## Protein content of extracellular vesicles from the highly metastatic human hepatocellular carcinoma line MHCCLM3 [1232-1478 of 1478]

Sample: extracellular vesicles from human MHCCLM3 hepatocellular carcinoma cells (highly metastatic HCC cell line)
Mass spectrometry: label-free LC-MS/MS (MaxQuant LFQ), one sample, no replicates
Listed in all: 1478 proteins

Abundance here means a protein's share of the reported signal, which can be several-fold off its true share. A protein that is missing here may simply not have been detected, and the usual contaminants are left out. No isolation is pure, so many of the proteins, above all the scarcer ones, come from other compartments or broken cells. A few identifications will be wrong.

| Rank | Gene | Accession | Share (ppm) | Usual location |
| --- | --- | --- | --- | --- |
| 1232 | RPS17 | P08708 | 16 | cytoplasm and nucleus |
| 1233 | CLIC2 | O15247 | 16 | cytoplasm and membrane |
| 1234 | LTBP1 | Q14766 | 16 | secreted and extracellular space |
| 1235 | HDGF | P51858 | 16 | nucleus and cytoplasm |
| 1236 | MCM7 | P33993 | 16 | nucleus and chromosome |
| 1237 | NTMT1 | Q9BV86 | 16 | nucleus |
| 1238 | ALDH5A1 | P51649 | 16 | mitochondrion |
| 1239 | ITGAV | P06756 | 16 | cell membrane and cell junction |
| 1240 | AP3D1 | O14617 | 16 | cytoplasm and Golgi |
| 1241 | MATR3 | P43243 | 16 | nucleus |
| 1242 | IGSF8 | Q969P0 | 16 | cell membrane |
| 1243 | IDI1 | Q13907 | 16 | peroxisome |
| 1244 | GAA | P10253 | 16 | lysosome |
| 1245 | COMP | P49747 | 16 | secreted and extracellular space |
| 1246 | NPTN | Q9Y639 | 15 | cell membrane and postsynaptic density |
| 1247 | PPT1 | P50897 | 15 | lysosome and secreted |
| 1248 | LUC7L2 | Q9Y383 | 15 | nucleus and nucleoplasm |
| 1249 | MYO15B | Q96JP2 | 15 | cytoplasm |
| 1250 | COPG2 | Q9UBF2 | 15 | cytoplasm and cytosol |
| 1251 | NASP | P49321 | 15 | cytoplasm and nucleus |
| 1252 | SIRT2 | Q8IXJ6 | 15 | nucleus and cytoplasm |
| 1253 | P4HA2 | O15460 | 15 | endoplasmic reticulum |
| 1254 | GNAQ | P50148 | 15 | cell membrane and Golgi |
| 1255 | TPMT | P51580 | 15 | cytoplasm |
| 1256 | TRMT112 | Q9UI30 | 15 | nucleus and nucleoplasm |
| 1257 | NCBP2 | P52298 | 15 | nucleus and cytoplasm |
| 1258 | CPSF6 | Q16630 | 15 | nucleus and nucleoplasm |
| 1259 | GPD1L | Q8N335 | 15 | cytoplasm |
| 1260 | ANKRD17 | O75179 | 15 | cytoplasm and nucleus |
| 1261 | MARCKS | P29966 | 14 | cell membrane and cytoplasm |
| 1262 | PFDN2 | Q9UHV9 | 14 | nucleus and cytoplasm |
| 1263 | KHSRP | Q92945 | 14 | nucleus and cytoplasm |
| 1264 | CKAP5 | Q14008 | 14 | cytoplasm and cytoskeleton |
| 1265 | PTPRK | Q15262 | 14 | cell junction and adherens junction |
| 1266 | MRTO4 | Q9UKD2 | 14 | nucleus and nucleolus |
| 1267 | MPG | P29372 | 14 | cytoplasm and mitochondrion |
| 1268 | ARIH2 | O95376 | 14 | nucleus and cytoplasm |
| 1269 | LRP4 | O75096 | 14 | cell membrane |
| 1270 | OSGEP | Q9NPF4 | 14 | cytoplasm and nucleus |
| 1271 | HSPBP1 | Q9NZL4 | 14 |  |
| 1272 | CES1 | P23141 | 14 | endoplasmic reticulum and cytoplasm |
| 1273 | FKBP5 | Q13451 | 14 | cytoplasm and nucleus |
| 1274 | MOV10 | Q9HCE1 | 14 | cytoplasm and p-body |
| 1275 | FBP1/FBP2 | P09467 | 14 |  |
| 1276 | RAB18 | Q9NP72 | 14 | endoplasmic reticulum and Golgi |
| 1277 | SCYL2 | Q6P3W7 | 14 | cytoplasmic vesicle and clathrin-coated vesicle |
| 1278 | TPBG | Q13641 | 14 | cell membrane |
| 1279 | LSM1 | O15116 | 13 | cytoplasm and p-body |
| 1280 | CYB5B | O43169 | 13 | mitochondrion |
| 1281 | PTGES2 | Q9H7Z7 | 13 | Golgi and cytoplasm |
| 1282 | ELAVL1 | Q15717 | 13 | cytoplasm and nucleus |
| 1283 | CYRIB | Q9NUQ9 | 13 | membrane and mitochondrion |
| 1284 | SAAL1 | Q96ER3 | 13 | nucleus |
| 1285 | NUP214 | P35658 | 13 | nucleus and nuclear pore complex |
| 1286 | CASK | O14936 | 13 | nucleus and cytoplasm |
| 1287 | EIF4E2 | O60573 | 13 | cytoplasm and p-body |
| 1288 | FIS1 | Q9Y3D6 | 13 | mitochondrion and peroxisome |
| 1289 | RHOG | P84095 | 13 | cell membrane |
| 1290 | CSNK2A1/CSNK2A3 | P68400 | 13 | nucleus |
| 1291 | DSP | P15924 | 13 | cell junction and desmosome |
| 1292 | UCHL5 | Q9Y5K5 | 13 | cytoplasm and nucleus |
| 1293 | AK1 | P00568 | 13 | cytoplasm |
| 1294 | IFI16 | Q16666 | 13 | nucleus and cytoplasm |
| 1295 | CHL1 | O00533 | 13 | cell membrane and secreted |
| 1296 | OAF | Q86UD1 | 12 |  |
| 1297 | CASTOR2 | A6NHX0 | 12 | cytoplasm and cytosol |
| 1298 | NUDC | Q9Y266 | 12 | cytoplasm and cytoskeleton |
| 1299 | ATG5 | Q9H1Y0 | 12 | cytoplasm and preautophagosomal structure membrane |
| 1300 | VPS13C | Q709C8 | 12 | mitochondrion and lipid droplet |
| 1301 | CNOT9 | Q92600 | 12 | nucleus and cytoplasm |
| 1302 | DUSP3 | P51452 | 12 | nucleus and cytoplasm |
| 1303 | NOMO1/NOMO3/NOMO2 | Q15155 | 12 | endoplasmic reticulum |
| 1304 | FAM98B | Q52LJ0 | 12 | nucleus and cytoplasm |
| 1305 | BMP1 | P13497 | 12 | Golgi and secreted |
| 1306 | USP10 | Q14694 | 12 | cytoplasm and nucleus |
| 1307 | CDK6 | Q00534 | 12 | cytoplasm and nucleus |
| 1308 | SRPK2 | P78362 | 12 | cytoplasm and nucleus |
| 1309 | GPHN | Q9NQX3 | 12 | postsynaptic cell membrane and cell membrane |
| 1310 | WASL | O00401 | 12 | cytoplasm and cytoskeleton |
| 1311 | THBS3 | P49746 | 12 |  |
| 1312 | NRDC | O43847 | 12 | mitochondrion and cell projection |
| 1313 | GFM1 | Q96RP9 | 12 | mitochondrion |
| 1314 | SMC3 | Q9UQE7 | 11 | nucleus and chromosome |
| 1315 | LAMTOR2 | Q9Y2Q5 | 11 | late endosome membrane and lysosome |
| 1316 | CSNK1A1 | P48729 | 11 | cytoplasm and cytoskeleton |
| 1317 | PLS3 | P13797 | 11 | cytoplasm |
| 1318 | RPRD1B | Q9NQG5 | 11 | nucleus |
| 1319 | NELFB | Q8WX92 | 11 | nucleus |
| 1320 | UBA5 | Q9GZZ9 | 11 | cytoplasm and nucleus |
| 1321 | CRYZL1 | O95825 | 11 | early endosome |
| 1322 | GBP2 | P32456 | 11 | cytoplasmic vesicle membrane and Golgi |
| 1323 | DENR | O43583 | 11 | cytoplasm |
| 1324 | TOP2A | P11388 | 11 | cytoplasm and nucleus |
| 1325 | NHLRC2 | Q8NBF2 | 11 | cytoplasm and cytosol |
| 1326 | CNOT10 | Q9H9A5 | 11 | cytoplasm and nucleus |
| 1327 | EFEMP2 | O95967 | 11 | secreted and extracellular space |
| 1328 | PSMG3 | Q9BT73 | 10 |  |
| 1329 | SUPT6H | Q7KZ85 | 10 | nucleus |
| 1330 | INTS3 | Q68E01 | 10 | nucleus and cytoplasm |
| 1331 | C1QTNF3 | Q9BXJ4 | 10 | secreted |
| 1332 | CAPG | P40121 | 10 | nucleus and cytoplasm |
| 1333 | GSTZ1 | O43708 | 10 | cytoplasm |
| 1334 | COPS7A | Q9UBW8 | 10 | cytoplasm and nucleus |
| 1335 | NOL11 | Q9H8H0 | 10 | nucleus and nucleolus |
| 1336 | CANX | P27824 | 10 | endoplasmic reticulum and mitochondrion |
| 1337 | ARFIP1 | P53367 | 10 | Golgi |
| 1338 | YBX1 | P67809 | 10 | cytoplasm and nucleus |
| 1339 | CPSF7 | Q8N684 | 10 | nucleus and cytoplasm |
| 1340 | POLR2H | P52434 | 10 | nucleus and nucleolus |
| 1341 | GEMIN5 | Q8TEQ6 | 10 | nucleus and nucleoplasm |
| 1342 | PI4KA | P42356 | 9.9 | cytoplasm and cell membrane |
| 1343 | SEPHS2 | Q99611 | 9.7 |  |
| 1344 | ISOC2 | Q96AB3 | 9.7 | cytoplasm and nucleus |
| 1345 | ZBTB8OS | Q8IWT0 | 9.7 |  |
| 1346 | NEO1 | Q92859 | 9.5 | cell membrane |
| 1347 | KIF21A | Q7Z4S6 | 9.5 | cytoplasm and cytoskeleton |
| 1348 | PPIC | P45877 | 9.4 | cytoplasm |
| 1349 | NDRG3 | Q9UGV2 | 9.4 |  |
| 1350 | GDA | Q9Y2T3 | 9.4 |  |
| 1351 | CDC40 | O60508 | 9.3 | nucleus |
| 1352 | SMARCC2 | Q8TAQ2 | 9.3 | nucleus |
| 1353 | WDR48 | Q8TAF3 | 9.3 | nucleus and cytoplasm |
| 1354 | CRLF3 | Q8IUI8 | 9.3 | cytoplasm |
| 1355 | CHST3 | Q7LGC8 | 9.2 | Golgi |
| 1356 | ERI1 | Q8IV48 | 9.2 | cytoplasm and nucleus |
| 1357 | MTX2 | O75431 | 9 | mitochondrion |
| 1358 | EHD2 | Q9NZN4 | 8.9 | cell membrane and membrane |
| 1359 | PARN | O95453 | 8.9 | nucleus and cytoplasm |
| 1360 | CLIP1 | P30622 | 8.9 | cytoplasm and cytoskeleton |
| 1361 | ALCAM | Q13740 | 8.9 | cell membrane and cell projection |
| 1362 | MGAT2 | Q10469 | 8.9 | Golgi |
| 1363 | AP3M1/AP3M2 | Q9Y2T2 | 8.8 | Golgi and cytoplasmic vesicle membrane |
| 1364 | PFDN4 | Q9NQP4 | 8.7 | nucleus and cytoplasm |
| 1365 | APPL2 | Q8NEU8 | 8.7 | early endosome membrane and nucleus |
| 1366 | IBA57 | Q5T440 | 8.7 | mitochondrion |
| 1367 | DCTN4 | Q9UJW0 | 8.6 | cytoplasm and cytoskeleton |
| 1368 | BPHL | Q86WA6 | 8.6 | mitochondrion |
| 1369 | UBE4B | O95155 | 8.5 | cytoplasm and nucleus |
| 1370 | EGLN1 | Q9GZT9 | 8.4 | cytoplasm and nucleus |
| 1371 | CNOT11 | Q9UKZ1 | 8.3 | cytoplasm and nucleus |
| 1372 | NUP37 | Q8NFH4 | 8.3 | chromosome and centromere |
| 1373 | SAP18 | O00422 | 8.2 | nucleus and cytoplasm |
| 1374 | INTS14 | Q96SY0 | 8.2 | nucleus |
| 1375 | SMARCD2 | Q92925 | 8.2 | nucleus |
| 1376 | DBNL | Q9UJU6 | 8.1 | cytoplasm and cytoskeleton |
| 1377 | VNN1 | O95497 | 8.1 | cell membrane |
| 1378 | TKFC | Q3LXA3 | 8 |  |
| 1379 | AMDHD2 | Q9Y303 | 7.9 |  |
| 1380 | AGTRAP | Q6RW13 | 7.9 | endoplasmic reticulum and Golgi |
| 1381 | BANF1 | O75531 | 7.9 | nucleus and chromosome |
| 1382 | SIPA1 | Q96FS4 | 7.8 | nucleus and cytoplasm |
| 1383 | NOTCH2 | Q04721 | 7.5 | cell membrane and nucleus |
| 1384 | LCMT1 | Q9UIC8 | 7.5 |  |
| 1385 | PMPCB | O75439 | 7.4 | mitochondrion |
| 1386 | CASP3 | P42574 | 7.4 | cytoplasm |
| 1387 | FAHD2A/FAHD2B | Q96GK7 | 7.4 | mitochondrion |
| 1388 | FLNC | Q14315 | 7.4 | cytoplasm and membrane |
| 1389 | CARMIL1 | Q5VZK9 | 7.3 | cytoplasm and cytoskeleton |
| 1390 | LAMA5 | O15230 | 7.2 | secreted and extracellular space |
| 1391 | HARS1 | P12081 | 7.1 | cytoplasm |
| 1392 | VPS26B | Q4G0F5 | 7.1 | cytoplasm and membrane |
| 1393 | ATG3 | Q9NT62 | 7.1 | cytoplasm |
| 1394 | WASHC4 | Q2M389 | 7 | early endosome |
| 1395 | PARVA | Q9NVD7 | 6.9 | cell junction and focal adhesion |
| 1396 | NUMA1 | Q14980 | 6.8 | nucleus and nucleoplasm |
| 1397 | GAR1 | Q9NY12 | 6.7 | nucleus and nucleolus |
| 1398 | WDR33 | Q9C0J8 | 6.7 | nucleus |
| 1399 | CHMP4C | Q96CF2 | 6.6 | cytoplasm and cytosol |
| 1400 | VPS26C | O14972 | 6.5 | endosome |
| 1401 | MED18 | Q9BUE0 | 6.5 | nucleus |
| 1402 | CHAF1B | Q13112 | 6.4 | nucleus and cytoplasm |
| 1403 | SPATS2L | Q9NUQ6 | 6.2 | cytoplasm and nucleus |
| 1404 | SNRPB2 | P08579 | 6 | nucleus |
| 1405 | FBXO22 | Q8NEZ5 | 5.8 | cytoplasm and nucleus |
| 1406 | FPGT | O14772 | 5.8 | cytoplasm |
| 1407 | DPH5 | Q9H2P9 | 5.8 |  |
| 1408 | PGP | A6NDG6 | 5.7 |  |
| 1409 | SEMA7A | O75326 | 5.4 | cell membrane |
| 1410 | GPN3 | Q9UHW5 | 5.4 |  |
| 1411 | TNC | P24821 | 5.4 | secreted and extracellular space |
| 1412 | FUS | P35637 | 5.3 | nucleus |
| 1413 | LSM4 | Q9Y4Z0 | 5.2 | nucleus |
| 1414 | EFNB1 | P98172 | 5.2 | cell membrane and membrane raft |
| 1415 | CTNNB1 | P35222 | 5.2 | cytoplasm and nucleus |
| 1416 | CPSF2 | Q9P2I0 | 5.2 | nucleus |
| 1417 | RRAGC/RRAGD | Q9HB90 | 5 | cytoplasm and nucleus |
| 1418 | PALLD | Q8WX93 | 5 | cytoplasm and cytoskeleton |
| 1419 | HIP1 | O00291 | 4.9 | cytoplasm and nucleus |
| 1420 | IL18 | Q14116 | 4.8 | cytoplasm and cytosol |
| 1421 | PDCD4 | Q53EL6 | 4.7 | nucleus and cytoplasm |
| 1422 | AHNAK2 | Q8IVF2 | 4.6 | nucleus |
| 1423 | COL15A1 | P39059 | 4.6 | secreted and extracellular space |
| 1424 | ST8SIA4 | Q92187 | 4.5 | Golgi and secreted |
| 1425 | NXF1 | Q9UBU9 | 4.5 | nucleus and nucleoplasm |
| 1426 | CNBP | P62633 | 4.4 | nucleus and cytoplasm |
| 1427 | DIABLO | Q9NR28 | 4.4 | mitochondrion and cytoplasm |
| 1428 | KANK1 | Q14678 | 4.4 | cytoplasm and cell cortex |
| 1429 | PURB | Q96QR8 | 4.3 | nucleus |
| 1430 | LRRFIP1 | Q32MZ4 | 4.3 | nucleus and cytoplasm |
| 1431 | ATR | Q13535 | 4.2 | nucleus and chromosome |
| 1432 | INTS13 | Q9NVM9 | 4.2 | nucleus and cytoplasm |
| 1433 | PRKCSH | P14314 | 4.2 | endoplasmic reticulum |
| 1434 | CCDC6 | Q16204 | 4.2 | cytoplasm and cytoskeleton |
| 1435 | UGP2 | Q16851 | 3.9 | cytoplasm |
| 1436 | RUFY1 | Q96T51 | 3.9 | early endosome membrane |
| 1437 | ZYX | Q15942 | 3.8 | cytoplasm and cytoskeleton |
| 1438 | TLE1/TLE4 | Q04724 | 3.7 | nucleus |
| 1439 | CLIC3 | O95833 | 3.7 | nucleus and membrane |
| 1440 | VAC14 | Q08AM6 | 3.7 | endosome membrane and microsome membrane |
| 1441 | TGFB1 | P01137 | 3.6 | secreted and extracellular space |
| 1442 | CDK2/CDK3 | P24941 | 3.5 | cytoplasm and cytoskeleton |
| 1443 | CRIP2 | P52943 | 3.5 |  |
| 1444 | THOC7 | Q6I9Y2 | 3.5 | cytoplasm and nucleus |
| 1445 | NUP85 | Q9BW27 | 3.5 | nucleus and nuclear pore complex |
| 1446 | DDAH1 | O94760 | 3.5 |  |
| 1447 | SF3B5 | Q9BWJ5 | 3.4 | nucleus |
| 1448 | CHMP2B | Q9UQN3 | 3.3 | cytoplasm and cytosol |
| 1449 | PLXNA2 | O75051 | 3.3 | cell membrane |
| 1450 | DCAF1 | Q9Y4B6 | 3.2 | cytoplasm and nucleus |
| 1451 | PHIP | Q8WWQ0 | 3.2 | nucleus |
| 1452 | RABGGTB | P53611 | 3.2 |  |
| 1453 | FAM114A1 | Q8IWE2 | 3.1 | cytoplasm |
| 1454 | GASK1B | Q6UWH4 | 3.1 | Golgi |
| 1455 | HECTD1 | Q9ULT8 | 3.1 |  |
| 1456 | ZCCHC8 | Q6NZY4 | 3.1 | nucleus and nucleoplasm |
| 1457 | SEMA6D | Q8NFY4 | 3 | cell membrane and cytoplasm |
| 1458 | HMCN2 | Q8NDA2 | 3 | secreted and extracellular space |
| 1459 | ABI1 | Q8IZP0 | 2.9 | cytoplasm and nucleus |
| 1460 | RAP1GAP | P47736 | 2.8 | Golgi |
| 1461 | CTNNA1 | P35221 | 2.7 | cytoplasm and cytoskeleton |
| 1462 | ADPRS | Q9NX46 | 2.7 | nucleus and cytoplasm |
| 1463 | DIS3L2 | Q8IYB7 | 2.6 | cytoplasm and p-body |
| 1464 | SDHB | P21912 | 2.6 | mitochondrion |
| 1465 | NT5E | P21589 | 2.6 | cell membrane |
| 1466 | EGFR | Q504U8 | 2.5 |  |
| 1467 | MPRIP | Q6WCQ1 | 2.3 | cytoplasm and cytoskeleton |
| 1468 | SPIN3/SPIN1/SPIN2B/… | Q5JUX0 | 2.1 |  |
| 1469 | GTF3C4 | Q9UKN8 | 2.1 | nucleus |
| 1470 | TRIM21 | P19474 | 2.1 | cytoplasm and cytoplasmic vesicle |
| 1471 | POFUT2 | Q9Y2G5 | 2.1 | endoplasmic reticulum and Golgi |
| 1472 | CSPG4 | Q6UVK1 | 2.1 | cell membrane and apical cell membrane |
| 1473 | WASHC5 | Q12768 | 1.6 | cytoplasm and cytosol |
| 1474 | PI4KB | Q9UBF8 | 1.5 | endomembrane system and mitochondrion |
| 1475 | GATD3/PWP2 | P0DPI2 | 1.5 | mitochondrion |
| 1476 | GPN1 | Q9HCN4 | 1.2 | cytoplasm and nucleus |
| 1477 | PGGT1B | P53609 | 0.8 |  |
| 1478 | TBC1D5 | Q92609 | 0.74 | endosome membrane and cytoplasmic vesicle |